**RPS16A (Small ribosomal subunit protein uS9z) in Arabidopsis thaliana**

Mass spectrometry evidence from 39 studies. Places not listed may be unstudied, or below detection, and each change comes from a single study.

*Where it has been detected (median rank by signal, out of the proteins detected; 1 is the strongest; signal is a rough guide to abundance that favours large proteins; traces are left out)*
root  #63 of 6600 (5 studies, 18 to 160)
mature pollen  #97 of 3700 (1 study)
seed  #220 of 7800 (1 study)
shoot  #240 of 5200 (4 studies, 66 to 900)
whole plant  #250 of 4800 (4 studies, 120 to 2800)
seedling (Arabidopsis thaliana with Actinacidiphila bryophytorum)  #200 of 2400 (1 study)
seedling (Arabidopsis thaliana with Actinacidiphila cocklensis)  #240 of 2400 (1 study)
rosette  #350 of 3100 (4 studies, 200 to 1200)
seedling  #680 of 5000 (11 studies, middle half 320 to 1800)
leaf  #700 of 3000 (6 studies, 310 to 1600)
leaf epidermis (Arabidopsis thaliana with Fusarium graminearum)  #1600 of 3600 (1 study)
leaf epidermis  #2300 of 3700 (1 study)
cell suspension culture  #3000 of 4800 (1 study)

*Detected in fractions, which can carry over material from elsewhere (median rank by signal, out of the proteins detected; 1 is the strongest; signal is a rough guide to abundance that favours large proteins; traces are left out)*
seed, monosomes  #190 of 6300 (1 study)
cotyledon, soluble fraction  #190 of 1800 (1 study)
leaf, membranes  #250 of 2600 (1 study)
seed, polysomes  #500 of 5300 (1 study)
leaf, cell wall  #480 of 2300 (1 study)

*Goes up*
gnat7 knockout vs wild type [rosette leaves of 7-week-old Arabidopsis thaliana Col-0 plants grown in short days]: 1.6-fold (n=4)
48 h phosphate resupply vs continued phosphate starvation [shoots of Arabidopsis thaliana seedlings]: 1.7-fold (n=4)

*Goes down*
72 h vs 48 h after imbibition [seeds of Arabidopsis thaliana Col-0]: 2.6-fold (n=3)
Cvi-0 vs Col-0, imbibed seeds, monosomal fraction [seeds of Arabidopsis thaliana accession Cvi-0 vs seeds of Arabidopsis thaliana accession Col-0]: 6.7-fold (n=3)
Cvi-0 vs Col-0, imbibed seeds, polysomal fraction [seeds of Arabidopsis thaliana accession Cvi-0 vs seeds of Arabidopsis thaliana accession Col-0]: 2.8-fold (n=3)
24 h white light vs 0 h (etiolated) [whole seedlings of Arabidopsis thaliana Col-0 grown 3 days in the dark]: 1.5-fold (n=3)

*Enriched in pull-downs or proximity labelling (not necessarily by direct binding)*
UV crosslinked vs non-crosslinked oligo(dT) capture [oligo(dT) RNA interactome capture pull-downs from leaves of mature Arabidopsis thaliana Col-0 plants]: 77-fold (n=4)